si:dkey-222f8.3, Uridylate-specific endoribonuclease in Danio rerio [B3DK73]

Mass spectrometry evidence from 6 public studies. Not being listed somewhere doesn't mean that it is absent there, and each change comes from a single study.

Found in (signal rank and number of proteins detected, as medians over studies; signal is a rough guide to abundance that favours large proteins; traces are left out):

atrium: no. 1200 of 5300 (1 study)
endothelial cells: no. 850 of 2000 (1 study)
ventricle: no. 1500 of 5000 (1 study)
larval trunk: no. 1600 of 5700 (1 study)
sperm: no. 1900 of 4700 (1 study)
liver: no. 2200 of 5200 (1 study)
PAC2 cells: no. 3500 of 6400 (1 study)